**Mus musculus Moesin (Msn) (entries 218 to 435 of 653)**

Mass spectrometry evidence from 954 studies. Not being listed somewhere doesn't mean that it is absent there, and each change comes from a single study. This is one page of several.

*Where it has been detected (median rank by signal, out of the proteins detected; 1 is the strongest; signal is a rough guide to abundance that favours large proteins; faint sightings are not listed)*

left ventricle: no. 260 of 4700 (6 studies, 130 to 560)
right ventricle: no. 260 of 4800 (4 studies, 160 to 560)
bronchoalveolar lavage fluid: no. 70 of 320 (5 studies, 51 to 140)
carotid artery: no. 68 of 300 (1 study)
paw skin: no. 330 of 6900 (2 studies, 290 to 370)
neural retina: no. 320 of 6200 (2 studies, 170 to 460)
head: no. 310 of 5800 (1 study)
flexor digitorum brevis muscle: no. 170 of 1700 (1 study)
heart left ventricle: no. 210 of 2500 (8 studies, middle half 110 to 280)
bone marrow myeloid cells: no. 71 of 300 (1 study)
neural progenitor cells: no. 210 of 2400 (3 studies, 79 to 520)
pancreatic cancer cells: no. 360 of 7100 (1 study)
brown adipose tissue: no. 230 of 3000 (10 studies, middle half 180 to 390)
humerus: no. 67 of 240 (1 study)
back skin dermis: no. 190 of 1900 (1 study)
embryo head: no. 370 of 7400 (1 study)
3T3-L1 adipocytes: no. 240 of 3000 (1 study)
rectus femoris muscle: no. 230 of 2700 (1 study)
circle of Willis: no. 300 of 4000 (1 study)
gastruloids: no. 340 of 5000 (1 study)
intestinal dendritic cells: no. 120 of 580 (1 study)
muscle-tendon junction: no. 280 of 3400 (1 study)
femur: no. 300 of 3700 (2 studies, 150 to 450)
forebrain: no. 350 of 4700 (2 studies, 30 to 660)
heart infarct border zone: no. 280 of 2900 (1 study)
bone marrow stromal cells: no. 150 of 800 (1 study)
heart: no. 300 of 3200 (39 studies, middle half 190 to 390)
intestine: no. 420 of 6000 (4 studies, 89 to 1400)
adipose tissue: no. 450 of 6500 (1 study)
cortical cultures: no. 290 of 2700 (2 studies, 110 to 470)
MIN6 cells: no. 320 of 3000 (1 study)
EpH4 cells: no. 250 of 1800 (1 study)
pancreatic cancer organoids: no. 440 of 5100 (1 study)
ascites: no. 240 of 1500 (2 studies, 220 to 260)
gonadal white adipose tissue: no. 210 of 1000 (1 study)
muscle: no. 310 of 2200 (2 studies, 280 to 340)
saliva: no. 350 of 2700 (1 study)
spinal cord: no. 380 of 3300 (6 studies, 230 to 790)
neocortex: no. 480 of 5100 (1 study)
astrocytes: no. 570 of 6800 (2 studies, 250 to 890)
tibialis anterior muscle: no. 300 of 1900 (3 studies, 240 to 560)
cardiomyocytes: no. 280 of 1600 (4 studies, 120 to 500)
small intestine: no. 540 of 6000 (2 studies, 170 to 920)
embryonic cerebral cortex: no. 550 of 6200 (2 studies, 360 to 740)
cerebellum: no. 430 of 3600 (11 studies, middle half 340 to 570)
soleus muscle: no. 430 of 3500 (8 studies, middle half 350 to 490)
jejunum: no. 490 of 4500 (4 studies, 250 to 1800)
retina: no. 400 of 3000 (16 studies, middle half 300 to 600)
LSK hematopoietic stem and progenitor cells: no. 290 of 1500 (1 study)
distal colon: no. 590 of 6000 (1 study)
embryonic stem cells: no. 560 of 4900 (26 studies, middle half 360 to 940)
skeletal muscle: no. 460 of 3200 (15 studies, middle half 270 to 880)
extensor digitorum longus muscle: no. 340 of 1600 (1 study)
proximal colon: no. 650 of 5900 (1 study)
cortical neurons (Mus musculus with West Nile virus): no. 600 of 4800 (1 study)
pluripotent stem cells: no. 720 of 7000 (1 study)
lens fiber cells: no. 420 of 2300 (1 study)
reticulocytes: no. 390 of 2000 (1 study)
inhibitory forebrain neurons: no. 540 of 3800 (1 study)
cecal submucosal edema: no. 420 of 2100 (1 study)
urine: no. 240 of 640 (3 studies, 240 to 420)
Hepa 1-6 cells: no. 740 of 6100 (2 studies, 130 to 1300)
lens: no. 520 of 3100 (2 studies, 430 to 610)
kidney tubules: no. 760 of 6100 (2 studies, 720 to 800)
ileum: no. 400 of 1600 (3 studies, 340 to 470)
prefrontal cortex: no. 800 of 5600 (4 studies, 710 to 1700)
ileum (Mus musculus with Schistosoma mansoni): no. 350 of 1100 (1 study)
striatum: no. 780 of 5100 (9 studies, middle half 430 to 1500)
triceps brachii muscle: no. 490 of 2000 (1 study)
blastocyst: no. 730 of 4300 (4 studies, 50 to 3300)
quadriceps muscle: no. 640 of 3100 (3 studies, 360 to 1200)
brainstem: no. 810 of 5000 (2 studies, 540 to 1100)
liver: no. 780 of 4500 (86 studies, middle half 400 to 1200)
testis: no. 850 of 5200 (9 studies, middle half 730 to 910)
CGR8 cells: no. 930 of 6000 (1 study)
pancreas: no. 870 of 4800 (4 studies, 360 to 1100)
prostate: no. 700 of 3100 (2 studies, 560 to 840)
thalamus: no. 910 of 5200 (2 studies, 890 to 930)
cornea: no. 440 of 1100 (1 study)
blood serum: no. 370 of 790 (2 studies, 270 to 460)
colonic mucus: no. 530 of 1500 (1 study)
hippocampal neurons: no. 1200 of 7300 (2 studies, 460 to 1900)
dendritic cells: no. 320 of 560 (1 study)
amniotic fluid: no. 330 of 530 (1 study)
brain: no. 1000 of 5000 (41 studies, middle half 560 to 1400)
cerebral cortex: no. 1000 of 4800 (14 studies, middle half 560 to 2100)
Purkinje cells: no. 760 of 2600 (1 study)
pancreatic islets: no. 1200 of 5900 (5 studies, 220 to 3200)
blood plasma: no. 470 of 960 (5 studies, 410 to 750)
medial prefrontal cortex: no. 750 of 2400 (1 study)
dentate gyrus granule cell layer: no. 970 of 3700 (1 study)
mammary xenograft tumor (Homo sapiens with Mus musculus): no. 1500 of 8100 (1 study)
pancreatic ductal adenocarcinoma xenograft (Homo sapiens with Mus musculus): no. 870 of 2800 (1 study)
ventral mesencephalon: no. 650 of 1500 (1 study)
lacrimal gland: no. 650 of 1500 (1 study)
cornea (Mus musculus with Homo sapiens): no. 500 of 830 (1 study)
hippocampal CA pyramidal cell layer: no. 1100 of 3800 (1 study)
skeletal muscle fibers: no. 720 of 1700 (2 studies, 670 to 770)
gastrocnemius muscle: no. 920 of 2700 (5 studies, 340 to 1200)
cortical neurons: no. 1300 of 5500 (7 studies, 370 to 3300)
cecal contents (microbial community with Mus musculus): no. 770 of 1800 (1 study)
cerebrospinal fluid: no. 790 of 1900 (4 studies, 280 to 1100)
Neuro-2a cells: no. 1100 of 3500 (3 studies, 510 to 2000)
motor cortex: no. 880 of 2100 (1 study)
hippocampus: no. 1300 of 4400 (39 studies, middle half 760 to 1600)
caudate putamen: no. 760 of 1500 (1 study)
corpus callosum: no. 1500 of 5100 (2 studies, 600 to 2300)
round spermatids: no. 1500 of 5200 (1 study)
olfactory bulb: no. 1300 of 3600 (3 studies, 840 to 1400)
morula: no. 1200 of 3300 (1 study)
cultured hippocampal neurons: no. 1400 of 4400 (1 study)
hepatocytes: no. 1800 of 6600 (3 studies, 960 to 1800)
oocytes: no. 1400 of 3900 (2 studies, 300 to 2500)
sperm: no. 1600 of 4600 (2 studies, 1000 to 2200)
medial forebrain bundle: no. 940 of 1500 (1 study)
mini-oocytes: no. 1900 of 6000 (1 study)
primary hepatocytes: no. 1800 of 4900 (2 studies, 980 to 2500)
frontal cortex: no. 1900 of 5400 (2 studies, 1100 to 2700)
hypothalamus: no. 1800 of 5000 (6 studies, 1200 to 2200)
cortex: no. 1700 of 4200 (3 studies, 420 to 1800)
forebrain excitatory neurons: no. 1800 of 4700 (1 study)
nucleus accumbens: no. 1600 of 3400 (2 studies, 940 to 2300)
ventral tegmental area: no. 1600 of 3200 (1 study)
small intestine epithelium: no. 1900 of 4200 (2 studies, 420 to 3400)
gastric epithelial cells: no. 1900 of 4400 (1 study)
pancreatic epithelial cells: no. 2300 of 5400 (1 study)
retinal progenitor cells: no. 2200 of 4700 (1 study)
colon epithelial cells: no. 2500 of 5800 (4 studies, 29 to 2700)
primary neurons: no. 2400 of 5000 (2 studies, 180 to 4600)
spermatocytes: no. 3100 of 7000 (1 study)
dentate gyrus: no. 2600 of 4700 (1 study)
intestinal epithelial cells: no. 4000 of 7300 (1 study)
colon epithelium (Mus musculus with Citrobacter rodentium): no. 4400 of 6300 (1 study)

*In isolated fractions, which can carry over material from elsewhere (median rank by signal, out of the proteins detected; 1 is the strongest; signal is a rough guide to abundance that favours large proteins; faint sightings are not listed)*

T-cell blasts, T-cell immunological synaptosomes: no. 2 of 3300 (1 study)
cytotoxic T cells, extracellular vesicles: no. 2 of 1100 (2 studies, 1 to 2)
T-cell blasts, exosomes: no. 3 of 3100 (1 study)
lung, extracellular vesicles: no. 4 of 2600 (1 study)
C2C12 cells, cytoplasm: no. 9 of 6900 (1 study)
4T1 cells, extracellular vesicles: no. 4 of 1100 (1 study)
lung, nuclear extract: no. 12 of 7400 (1 study)
dermal microvascular endothelial cells, extracellular vesicles: no. 10 of 3300 (1 study)
embryonic fibroblasts, membranes: no. 13 of 3700 (1 study)
lung, soluble fraction: no. 10 of 1900 (1 study)
Renca cells, extracellular vesicles: no. 7 of 840 (1 study)
embryonic fibroblasts, chromatin gradient fraction 5: no. 6 of 570 (1 study)
GT1-7 cells, light organelle pellet: no. 15 of 3500 (1 study)
4T1 cells, microvesicles: no. 6 of 460 (1 study)
SCLC cells, extracellular vesicles: no. 14 of 2300 (1 study)
lung, insoluble fraction: no. 13 of 2000 (1 study)
embryonic fibroblasts, chromatin gradient fraction 4: no. 13 of 1900 (1 study)
pancreatic cancer cells, culture medium: no. 17 of 2800 (1 study)
spleen macrophages, culture medium: no. 6 of 280 (1 study)
lung, integral membranes: no. 17 of 2200 (1 study)
MH-S cells, extracellular vesicles: no. 25 of 4300 (1 study)
4T1 cells, small extracellular vesicles: no. 22 of 3300 (2 studies, 17 to 28)
4T1 cells, big extracellular vesicles: no. 10 of 620 (1 study)
bone marrow-derived macrophages, culture medium: no. 15 of 1200 (1 study)
astrocytes, culture medium: no. 27 of 3400 (1 study)
COPI vesicles: no. 11 of 560 (1 study)
iKras PDAC cells, OOPS organic phase: no. 24 of 2600 (1 study)
9091 pancreatic cancer cells, culture medium: no. 25 of 2700 (1 study)
embryonic fibroblasts, cytoplasm: no. 24 of 2000 (1 study)
TKE2 cells, extracellular vesicles: no. 19 of 1200 (1 study)
primary myoblasts, cytoplasm: no. 35 of 3800 (1 study)
brain endothelial cells, culture medium: no. 28 of 2000 (1 study)
3T3-J2 fibroblasts, culture medium: no. 21 of 1100 (1 study)
mast cells, secretome: no. 12 of 340 (1 study)
mast cell intracellular traps, secretome: no. 14 of 440 (1 study)
bone marrow c-Kit+ cells, culture medium: no. 22 of 1000 (1 study)
C2C12 myotubes, culture medium: no. 24 of 1200 (1 study)
bone marrow-derived dendritic cells, phagosomes: no. 34 of 2300 (1 study)
HCA1 hepatocellular carcinoma cells, extracellular vesicles: no. 17 of 560 (1 study)
mouse embryonic fibroblasts, extracellular vesicles: no. 14 of 380 (1 study)
GT1-7 cells, mitochondria: no. 45 of 3400 (1 study)
T cells, extracellular vesicles: no. 21 of 620 (1 study)
brain microvessels, microvascular fragments: no. 84 of 9100 (1 study)
embryonic fibroblasts, chromatin gradient fraction 3: no. 28 of 990 (1 study)
pancreatic cancer cell lines, culture medium: no. 23 of 650 (1 study)
bone marrow, membranes: no. 88 of 8500 (1 study)
brain endothelial cells, extracellular vesicles: no. 68 of 4900 (1 study)
Tm1 cells, culture medium: no. 31 of 940 (1 study)
kidney, integral membranes: no. 44 of 1700 (1 study)
bone marrow, cytoplasm: no. 95 of 7300 (1 study)
cytotoxic T cells, culture medium: no. 37 of 1000 (1 study)
hepatocytes, culture medium: no. 45 of 1400 (1 study)
heart left ventricle, soluble fraction: no. 78 of 3800 (1 study)
Melan-a cells, culture medium: no. 37 of 850 (1 study)
hepatic stellate cells, cytosol: no. 71 of 3100 (1 study)
cortical cultures, culture medium (Mus musculus with Human alphaherpesvirus 1): no. 65 of 2600 (1 study)
bone marrow-derived macrophages, extracellular vesicles: no. 38 of 830 (1 study)
embryonic fibroblasts, culture medium: no. 64 of 2300 (2 studies, 18 to 110)
bone marrow neutrophils, neutrophil extracellular traps: no. 91 of 4600 (1 study)
gonadal white adipocytes, culture medium: no. 110 of 6900 (1 study)
cortical cultures, culture medium: no. 69 of 2500 (1 study)
brain and spinal cord, myelin: no. 92 of 4400 (1 study)
spleen, integral membranes: no. 66 of 2200 (1 study)
E0771 LM2 cells, plasma membrane: no. 81 of 3300 (1 study)
J774 macrophages, light membranes: no. 79 of 3100 (1 study)
spinal cord, insoluble fraction: no. 88 of 3800 (1 study)
bone marrow neutrophils, neutrophil extracellular traps (Mus musculus with SFTS virus): no. 99 of 4200 (1 study)
8661 pancreatic cancer cells, culture medium: no. 82 of 2600 (1 study)
brain, myelin: no. 60 of 1300 (2 studies, 23 to 98)
heart, decellularized extracellular matrix: no. 88 of 2600 (1 study)
bone marrow-derived macrophages, phagosomes: no. 80 of 2100 (1 study)
RAW264.7 cells, culture medium: no. 49 of 680 (1 study)
skeletal muscle, cytosol: no. 73 of 1500 (1 study)
iKras PDAC cells, RNA-bound proteins (OOPS interface): no. 89 of 2200 (1 study)
MC3T3-E1 osteoblasts, extracellular vesicles: no. 49 of 650 (1 study)
small intestinal epithelial cells, cytosol: no. 140 of 4900 (1 study)
B16-F1R2 cells, extracellular vesicles: no. 77 of 1500 (1 study)
cancer-associated fibroblasts, culture medium: no. 120 of 3400 (1 study)
cultured cancer cell lines, extracellular vesicles: no. 83 of 1400 (1 study)
B16-F10 cells, extracellular vesicles: no. 86 of 1400 (2 studies, 66 to 110)
MC3T3-E1 cells, matrix vesicles: no. 93 of 1600 (1 study)
reprogrammed hepatocytes, culture medium: no. 98 of 1700 (1 study)
kidney, nuclear extract: no. 210 of 7200 (1 study)
C2C12 cells, nucleus: no. 190 of 5800 (1 study)
bronchoalveolar lavage fluid, extracellular vesicles: no. 42 of 280 (2 studies, 15 to 68)